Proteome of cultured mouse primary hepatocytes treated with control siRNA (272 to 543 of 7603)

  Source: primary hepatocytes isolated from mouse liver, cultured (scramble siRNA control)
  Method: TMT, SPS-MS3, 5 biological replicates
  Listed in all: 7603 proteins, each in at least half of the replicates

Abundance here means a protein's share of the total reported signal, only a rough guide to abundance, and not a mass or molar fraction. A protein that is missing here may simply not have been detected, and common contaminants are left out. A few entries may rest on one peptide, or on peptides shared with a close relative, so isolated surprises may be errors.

gene_name,protein_id,protein_name,abundance (%)
Haao,Q78JT3,"3-hydroxyanthranilate 3,4-dioxygenase",0.066
Ctnna1,P26231,Catenin alpha-1,0.066
Gpd1,P13707,"Glycerol-3-phosphate dehydrogenase [NAD(+)], cytoplasmic",0.066
Phyh,O35386,"Phytanoyl-CoA dioxygenase, peroxisomal",0.065
Glyat,Q91XE0,Glycine N-acyltransferase,0.065
Rps4x,P62702,Small ribosomal subunit protein eS4,0.065
Anxa5,P48036,Annexin A5,0.065
Tmt1b,Q9DD20,Thiol S-methyltransferase TMT1B,0.065
Gstk1,Q9DCM2,Glutathione S-transferase kappa 1,0.065
Cs,Q9CZU6,"Citrate synthase, mitochondrial",0.065
Hsdl2,Q2TPA8,Hydroxysteroid dehydrogenase-like protein 2,0.064
Gldc,Q91W43,"Glycine dehydrogenase (decarboxylating), mitochondrial",0.064
Pabpc1,P29341,Polyadenylate-binding protein 1,0.064
Rps9,Q6ZWN5,Small ribosomal subunit protein uS4,0.064
Crot,Q9DC50,Peroxisomal carnitine O-octanoyltransferase,0.063
Rdx,P26043,Radixin,0.063
Hgd,O09173,"Homogentisate 1,2-dioxygenase",0.063
Mat1a,Q91X83,S-adenosylmethionine synthase isoform type-1,0.063
Pdcd6ip,Q9WU78,Programmed cell death 6-interacting protein,0.063
Fmo1,P50285,Flavin-containing monooxygenase 1,0.063
Cand1,Q6ZQ38,Cullin-associated NEDD8-dissociated protein 1,0.063
Tf,Q921I1,Serotransferrin,0.062
Ndufa10,Q99LC3,"NADH dehydrogenase [ubiquinone] 1 alpha subcomplex subunit 10, mitochondrial",0.062
Vcp,Q01853,Transitional endoplasmic reticulum ATPase,0.062
Ywhae,P62259,14-3-3 protein epsilon,0.062
Mmut,P16332,"Methylmalonyl-CoA mutase, mitochondrial",0.062
Pgam1,Q9DBJ1,Phosphoglycerate mutase 1,0.062
Eif3c,Q8R1B4,Eukaryotic translation initiation factor 3 subunit C,0.062
Afg3l2,Q8JZQ2,Mitochondrial inner membrane m-AAA protease component AFG3L2,0.062
Cyp3a13,Q64464,Cytochrome P450 3A13,0.062
Selenbp2,A0A0R4J135,Selenium-binding protein 2,0.062
Trap1,Q9CQN1,"Heat shock protein 75 kDa, mitochondrial",0.062
Rpl3,P27659,Large ribosomal subunit protein uL3,0.062
Slc25a15,Q9WVD5,Mitochondrial ornithine transporter 1,0.062
Ugdh,O70475,UDP-glucose 6-dehydrogenase,0.062
Cyp2d10,P24456,Cytochrome P450 2D10,0.062
Abcc2,Q8VI47,ATP-binding cassette sub-family C member 2,0.061
Dnajc3,Q91YW3,DnaJ homolog subfamily C member 3,0.061
Dpp4,P28843,Dipeptidyl peptidase 4,0.061
Acaca,Q5SWU9,Acetyl-CoA carboxylase 1,0.061
Pgm1,Q9D0F9,Phosphoglucomutase-1,0.061
Cyp7b1,Q60991,Cytochrome P450 7B1,0.061
Ech1,O35459,"Delta(3,5)-Delta(2,4)-dienoyl-CoA isomerase, mitochondrial",0.061
Rps6,P62754,Small ribosomal subunit protein eS6,0.06
Phb1,P67778,Prohibitin 1,0.06
Gpi,P06745,Glucose-6-phosphate isomerase,0.06
Mettl7a1,Q8C6B0,Methyltransferase-like 7A1,0.06
Acad8,Q9D7B6,"Isobutyryl-CoA dehydrogenase, mitochondrial",0.06
Ddx1,Q91VR5,ATP-dependent RNA helicase DDX1,0.06
Phb2,O35129,Prohibitin-2,0.06
Egfr,Q01279,Epidermal growth factor receptor,0.059
Tst,P52196,Thiosulfate sulfurtransferase,0.059
Hibch,Q8QZS1,"3-hydroxyisobutyryl-CoA hydrolase, mitochondrial",0.059
Lmna,P48678,Prelamin-A/C,0.059
Ddx3x,Q62167,ATP-dependent RNA helicase DDX3X,0.059
Hao1,Q9WU19,2-Hydroxyacid oxidase 1,0.059
Aldh3a2,P47740,Aldehyde dehydrogenase family 3 member A2,0.059
Cyp2a5,Q91X75,Cyp2a4 protein,0.059
Rps2,P25444,Small ribosomal subunit protein uS5,0.058
Agxt,O35423,Alanine--glyoxylate aminotransferase,0.058
Sfpq,Q8VIJ6,"Splicing factor, proline- and glutamine-rich",0.058
Tpp2,Q64514,Tripeptidyl-peptidase 2,0.058
Pa2g4,P50580,Proliferation-associated protein 2G4,0.058
Prodh,Q9WU79,"Proline dehydrogenase 1, mitochondrial",0.058
Atp13a1,Q9EPE9,Endoplasmic reticulum transmembrane helix translocase,0.058
Acsf2,Q8VCW8,"Medium-chain acyl-CoA ligase ACSF2, mitochondrial",0.058
Keg1,Q9DCY0,Glycine N-acyltransferase-like protein Keg1,0.057
Rpn2,Q9DBG6,Dolichyl-diphosphooligosaccharide--protein glycosyltransferase subunit 2,0.057
Iars1,Q8BU30,"Isoleucine--tRNA ligase, cytoplasmic",0.057
Cyp2c29,Q64458,Cytochrome P450 2C29,0.057
Fkbp4,P30416,Peptidyl-prolyl cis-trans isomerase FKBP4,0.057
Gpt2,Q8BGT5,Alanine aminotransferase 2,0.057
Park7,Q99LX0,Parkinson disease protein 7 homolog,0.056
Hsd17b10,Q99N15,17beta-hydroxysteroid dehydrogenase type 10/short chain L-3-hydroxyacyl-CoA dehydrogenase,0.056
Iqgap1,Q9JKF1,Ras GTPase-activating-like protein IQGAP1,0.056
Tubb4b,P68372,Tubulin beta-4B chain,0.056
Gstp1,P19157,Glutathione S-transferase P 1,0.056
Rpl23a,P62751,Large ribosomal subunit protein uL23,0.056
Akr1c13,Q8VC28,Aldo-keto reductase family 1 member C13,0.056
Sult2a8,Q8BGL3,Sulfotransferase 2A8,0.056
Atp11c,Q9QZW0,Phospholipid-transporting ATPase 11C,0.055
Dhrs1,Q99L04,Dehydrogenase/reductase SDR family member 1,0.055
Uba1,Q02053,Ubiquitin-like modifier-activating enzyme 1,0.055
Aldh1b1,Q9CZS1,"Aldehyde dehydrogenase X, mitochondrial",0.055
Mccc1,Q99MR8,"Methylcrotonoyl-CoA carboxylase subunit alpha, mitochondrial",0.055
Acbd5,Q5XG73,Acyl-CoA-binding domain-containing protein 5,0.055
Ppib,P24369,Peptidyl-prolyl cis-trans isomerase B,0.055
Cald1,E9QA15,Caldesmon 1,0.054
Ndufa9,Q9DC69,"NADH dehydrogenase [ubiquinone] 1 alpha subcomplex subunit 9, mitochondrial",0.054
Fn1,A0A087WR50,Fibronectin,0.054
Ubr4,A2AN08,E3 ubiquitin-protein ligase UBR4,0.054
Psmc6,P62334,26S proteasome regulatory subunit 10B,0.054
Dhrs4,Q99LB2,Dehydrogenase/reductase SDR family member 4,0.054
Atp5po,Q9DB20,"ATP synthase peripheral stalk subunit OSCP, mitochondrial",0.054
Tars1,Q9D0R2,"Threonine--tRNA ligase 1, cytoplasmic",0.054
Tjp1,P39447,Tight junction protein 1,0.054
Baat,Q91X34,Bile acid-CoA:amino acid N-acyltransferase,0.053
Tcp1,P11983,T-complex protein 1 subunit alpha,0.053
Qdpr,Q8BVI4,Dihydropteridine reductase,0.053
Tubb6,Q922F4,Tubulin beta-6 chain,0.053
Macf1,Q9QXZ0,"Microtubule-actin cross-linking factor 1, isoforms 1/2/3/4",0.053
Cyp2d26,A0A0R4IZY2,Cytochrome P450 2D26,0.053
Myo6,V9GX76,Unconventional myosin-VI,0.053
Gspt1,Q8R050,Eukaryotic peptide chain release factor GTP-binding subunit ERF3A,0.052
Cisd1,Q91WS0,CDGSH iron-sulfur domain-containing protein 1,0.052
Cyp2c40,P56657,Cytochrome P450 2C40,0.052
Aldh5a1,Q8BWF0,"Succinate-semialdehyde dehydrogenase, mitochondrial",0.052
Sacm1l,Q9EP69,Phosphatidylinositol-3-phosphatase SAC1,0.052
Adh5,P28474,Alcohol dehydrogenase class-3,0.052
Cyp2c50,Q91X77,Cytochrome P450 2C50,0.052
Aldoa,A6ZI44,Fructose-bisphosphate aldolase,0.052
Cyp2c70,Q91W64,Cytochrome P450 2C70,0.052
Mvp,E9Q3X0,Major vault protein,0.052
Prep,Q9QUR6,Prolyl endopeptidase,0.052
Copb2,O55029,Coatomer subunit beta',0.052
Eif4g1,E9PVC5,Eukaryotic translation initiation factor 4 gamma 1,0.052
Akr1a1,Q9JII6,Aldo-keto reductase family 1 member A1,0.052
Rpsa,P14206,Small ribosomal subunit protein uS2,0.051
Chdh,Q8BJ64,"Choline dehydrogenase, mitochondrial",0.051
Rpl18a,P62717,Large ribosomal subunit protein eL20,0.051
Cct3,P80318,T-complex protein 1 subunit gamma,0.051
Me1,P06801,NADP-dependent malic enzyme,0.051
Sqor,Q9R112,"Sulfide:quinone oxidoreductase, mitochondrial",0.051
Pklr,G3X925,Pyruvate kinase,0.051
Nudt7,Q99P30,Peroxisomal coenzyme A diphosphatase NUDT7,0.051
Eea1,Q8BL66,Early endosome antigen 1,0.051
Pccb,Q99MN9,"Propionyl-CoA carboxylase beta chain, mitochondrial",0.051
Psmd1,Q3TXS7,26S proteasome non-ATPase regulatory subunit 1,0.051
Dnm1l,Q8K1M6,Dynamin-1-like protein,0.051
Aars1,Q8BGQ7,"Alanine--tRNA ligase, cytoplasmic",0.051
Arcn1,Q5XJY5,Coatomer subunit delta,0.051
Pgd,Q9DCD0,"6-phosphogluconate dehydrogenase, decarboxylating",0.051
Parp14,Q2EMV9,Protein mono-ADP-ribosyltransferase PARP14,0.05
Prdx6,Q6GT24,Peroxiredoxin,0.05
Oplah,Q8K010,5-oxoprolinase,0.05
Rpl23,P62830,Large ribosomal subunit protein uL14,0.05
Gcdh,Q60759,"Glutaryl-CoA dehydrogenase, mitochondrial",0.05
Cgn,A0A5F8MPT6,Cingulin,0.05
Opa1,P58281,"Dynamin-like GTPase OPA1, mitochondrial",0.05
H6pd,Q8CFX1,GDH/6PGL endoplasmic bifunctional protein,0.05
Acads,Q07417,"Short-chain specific acyl-CoA dehydrogenase, mitochondrial",0.05
Clpx,Q9JHS4,"ATP-dependent clpX-like chaperone, mitochondrial",0.05
Fgb,Q8K0E8,Fibrinogen beta chain,0.05
Aldh1l2,Q8K009,Mitochondrial 10-formyltetrahydrofolate dehydrogenase,0.05
Mccc2,Q3ULD5,"Methylcrotonoyl-CoA carboxylase beta chain, mitochondrial",0.05
Srrm2,Q8BTI8,Serine/arginine repetitive matrix protein 2,0.05
Ctnnd1,P30999,Catenin delta-1,0.05
Dhtkd1,A2ATU0,2-oxoadipate dehydrogenase complex component E1,0.05
Mdh1,P14152,"Malate dehydrogenase, cytoplasmic",0.05
Thrap3,Q569Z6,Thyroid hormone receptor-associated protein 3,0.049
Stt3a,P46978,Dolichyl-diphosphooligosaccharide--protein glycosyltransferase subunit STT3A,0.049
Ide,F6RPJ9,Insulin-degrading enzyme,0.049
Cluh,A0A0R4J140,Clustered mitochondria protein homolog,0.049
Acsm5,Q8BGA8,"Acyl-coenzyme A synthetase ACSM5, mitochondrial",0.049
Abca6,Q8K441,ATP-binding cassette sub-family A member 6,0.049
Rtcb,Q99LF4,RNA-splicing ligase RtcB homolog,0.049
Vps4b,P46467,Vacuolar protein sorting-associated protein 4B,0.049
Pdlim5,Q8CI51,PDZ and LIM domain protein 5,0.049
Atp5pd,Q9DCX2,"ATP synthase peripheral stalk subunit d, mitochondrial",0.049
Dhx9,O70133,ATP-dependent RNA helicase A,0.049
Apoe,P08226,Apolipoprotein E,0.049
Cct5,P80316,T-complex protein 1 subunit epsilon,0.049
Ddx5,Q61656,Probable ATP-dependent RNA helicase DDX5,0.049
Pabpc4,Q6PHQ9,Polyadenylate-binding protein,0.048
Cct7,P80313,T-complex protein 1 subunit eta,0.048
Abce1,P61222,ATP-binding cassette sub-family E member 1,0.048
Sec63,Q8VHE0,Translocation protein SEC63 homolog,0.048
Myo18a,Q9JMH9,Unconventional myosin-XVIIIa,0.048
Psmd3,P14685,26S proteasome non-ATPase regulatory subunit 3,0.048
Usp9x,P70398,Ubiquitin carboxyl-terminal hydrolase 9X,0.048
Acacb,E9Q4Z2,Acetyl-CoA carboxylase 2,0.048
Wdr1,O88342,WD repeat-containing protein 1,0.048
Hnrnpk,B2M1R6,Heterogeneous nuclear ribonucleoprotein K,0.048
Ndufv1,Q91YT0,"NADH dehydrogenase [ubiquinone] flavoprotein 1, mitochondrial",0.048
Taldo1,Q93092,Transaldolase,0.048
Acadsb,Q9DBL1,"Short/branched chain specific acyl-CoA dehydrogenase, mitochondrial",0.048
Afdn,Q9QZQ1,Afadin,0.048
Ap2b1,Q9DBG3,AP-2 complex subunit beta,0.048
Xdh,Q00519,Xanthine dehydrogenase/oxidase,0.048
Mgst1,Q91VS7,Microsomal glutathione S-transferase 1,0.048
Rpl10a,P53026,Large ribosomal subunit protein uL1,0.048
Plg,P20918,Plasminogen,0.048
Ak2,Q9WTP6,"Adenylate kinase 2, mitochondrial",0.048
Pkm,P52480,Pyruvate kinase PKM,0.048
Acad10,Q8K370,Acyl-CoA dehydrogenase family member 10,0.047
Lman1,Q9D0F3,Protein ERGIC-53,0.047
Sf3b1,G5E866,Splicing factor 3B subunit 1,0.047
Pitrm1,Q8K411,"Presequence protease, mitochondrial",0.047
Fga,E9PV24,Fibrinogen alpha chain,0.047
Pfn1,P62962,Profilin-1,0.047
Lmnb1,P14733,Lamin-B1,0.047
Slco1a1,Q9QXZ6,Solute carrier organic anion transporter family member 1A1,0.047
Nono,Q99K48,Non-POU domain-containing octamer-binding protein,0.047
Cobll1,Q3UMF0,Cordon-bleu protein-like 1,0.047
C4b,P01029,Complement C4-B,0.047
Nup93,Q8BJ71,Nuclear pore complex protein Nup93,0.047
Slc25a20,Q9Z2Z6,Mitochondrial carnitine/acylcarnitine carrier protein,0.047
Cast,P51125,Calpastatin,0.047
Copb1,Q9JIF7,Coatomer subunit beta,0.047
Psma1,Q9R1P4,Proteasome subunit alpha type-1,0.046
Asph,Q8BSY0,Aspartyl/asparaginyl beta-hydroxylase,0.046
Rmdn2,Q8BSE0,Regulator of microtubule dynamics protein 2,0.046
Glg1,Q61543,Golgi apparatus protein 1,0.046
Farsb,Q9WUA2,Phenylalanine--tRNA ligase beta subunit,0.046
Prpf40a,Q9R1C7,Pre-mRNA-processing factor 40 homolog A,0.046
Rpl32,P62911,Large ribosomal subunit protein eL32,0.046
Ddost,O54734,Dolichyl-diphosphooligosaccharide--protein glycosyltransferase 48 kDa subunit,0.046
Hnrnpa3,Q8BG05,Heterogeneous nuclear ribonucleoprotein A3,0.046
Cyp51a1,Q8K0C4,Lanosterol 14-alpha demethylase,0.046
Fah,P35505,Fumarylacetoacetase,0.046
Vdac2,Q60930,Non-selective voltage-gated ion channel VDAC2,0.046
Pls3,Q99K51,Plastin-3,0.046
Myh14,Q6URW6,Myosin-14,0.046
Mia2,Q91ZV0,Melanoma inhibitory activity protein 2,0.046
Arf3,P61205,ADP-ribosylation factor 3,0.046
Ndufa4,Q62425,Cytochrome c oxidase subunit NDUFA4,0.045
Vim,P20152,Vimentin,0.045
Lima1,Q9ERG0,LIM domain and actin-binding protein 1,0.045
Pah,P16331,Phenylalanine-4-hydroxylase,0.045
Mybbp1a,Q7TPV4,Myb-binding protein 1A,0.045
Shmt1,P50431,"Serine hydroxymethyltransferase, cytosolic",0.045
Cbr1,P48758,Carbonyl reductase [NADPH] 1,0.045
Srp54,P14576,Signal recognition particle subunit SRP54,0.045
Dnaja2,Q9QYJ0,DnaJ homolog subfamily A member 2,0.045
Cct6a,P80317,T-complex protein 1 subunit zeta,0.045
Ccdc47,Q9D024,PAT complex subunit CCDC47,0.045
Grhpr,Q91Z53,Glyoxylate reductase/hydroxypyruvate reductase,0.045
Mtco2,P00405,Cytochrome c oxidase subunit 2,0.045
Uqcrfs1,Q9CR68,"Cytochrome b-c1 complex subunit Rieske, mitochondrial",0.045
Psmc1,P62192,26S proteasome regulatory subunit 4,0.045
Hadh,Q61425,"Hydroxyacyl-coenzyme A dehydrogenase, mitochondrial",0.045
Ctnnb1,Q02248,Catenin beta-1,0.045
Gys2,Q8VCB3,"Glycogen [starch] synthase, liver",0.045
Lrrc59,Q922Q8,Leucine-rich repeat-containing protein 59,0.045
Map4,P27546,Microtubule-associated protein 4,0.044
Slc25a12,Q8BH59,"Electrogenic aspartate/glutamate antiporter SLC25A12, mitochondrial",0.044
Vtn,P29788,Vitronectin,0.044
Uso1,Q9Z1Z0,General vesicular transport factor p115,0.044
Got1,P05201,"Aspartate aminotransferase, cytoplasmic",0.044
Atp5mg,Q9CPQ8,"ATP synthase F(0) complex subunit g, mitochondrial",0.044
Rpl13,P47963,Large ribosomal subunit protein eL13,0.044
Hnrnpl,G5E924,Heterogeneous nuclear ribonucleoprotein L,0.044
Apool,Q78IK4,MICOS complex subunit Mic27,0.044
Top1,Q04750,DNA topoisomerase 1,0.044
Sec61a1,P61620,Protein transport protein Sec61 subunit alpha isoform 1,0.044
Mogs,Q80UM7,Mannosyl-oligosaccharide glucosidase,0.044
Fndc3a,Q8BX90,Fibronectin type-III domain-containing protein 3A,0.044
Gsta3,P30115,Glutathione S-transferase A3,0.043
Iars2,Q8BIJ6,"Isoleucine--tRNA ligase, mitochondrial",0.043
Tmem214,Q8BM55,Transmembrane protein 214,0.043
Gls2,Q571F8,"Glutaminase liver isoform, mitochondrial",0.043
Hsd17b12,O70503,Very-long-chain 3-oxoacyl-CoA reductase,0.043
Acsm3,Q3UNX5,"Acyl-coenzyme A synthetase ACSM3, mitochondrial",0.043
Nit2,Q9JHW2,Omega-amidase NIT2,0.043
Gdi2,Q61598,Rab GDP dissociation inhibitor beta,0.043
Pmpca,Q9DC61,Mitochondrial-processing peptidase subunit alpha,0.043
Slc25a1,Q8JZU2,"Tricarboxylate transport protein, mitochondrial",0.043
Bag3,Q9JLV1,BAG family molecular chaperone regulator 3,0.043
Rpl5,P47962,Large ribosomal subunit protein uL18,0.043
Lonp2,Q9DBN5,"Lon protease homolog 2, peroxisomal",0.043
Dpys,Q9EQF5,Dihydropyrimidinase,0.042
Rab7a,P51150,Ras-related protein Rab-7a,0.042
Ugt2b36,Q3UEP4,UDP-glucuronosyltransferase,0.042
Prkcsh,O08795,Glucosidase 2 subunit beta,0.042
Pdia5,Q921X9,Protein disulfide-isomerase A5,0.042
Rdh7,O88451,Retinol dehydrogenase 7,0.042
Cyp2d9,P11714,Cytochrome P450 2D9,0.042
Prpf6,Q91YR7,Pre-mRNA-processing factor 6,0.042
Kif13b,A0A286YCV9,Kinesin family member 13B,0.042
Eif5b,Q05D44,Eukaryotic translation initiation factor 5B,0.042
Dhx15,O35286,ATP-dependent RNA helicase DHX15,0.042
Tfam,P40630,"Transcription factor A, mitochondrial",0.042